== ZNF354B Zinc finger protein 354B, Homo sapiens ==

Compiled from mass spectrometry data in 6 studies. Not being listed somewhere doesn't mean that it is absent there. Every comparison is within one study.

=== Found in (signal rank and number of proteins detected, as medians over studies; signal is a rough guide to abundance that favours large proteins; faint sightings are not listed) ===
* SEM cells	rank 380 of 8100 (1 study)
* GSC456 glioblastoma stem cells	rank 4900 of 7000 (1 study)

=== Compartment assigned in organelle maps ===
* nucleus	NCI-H1975 cells, NCI-H727 cells

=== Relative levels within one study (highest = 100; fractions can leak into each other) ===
* SK-BR-3 cells 100, BT-549 cells 86, HCC1937 cells 84, MCF7 cells 75, down to HCC70 cells 56
* Jurkat cells 100, COG-LL-317 cells 96, REH cells 94, MOLT-4 cells 88, down to CCRF-SB cells 33
* fractions of HEK293T cells: SEC61b-positive ER membrane vesicles 100, microsomes 58, whole 28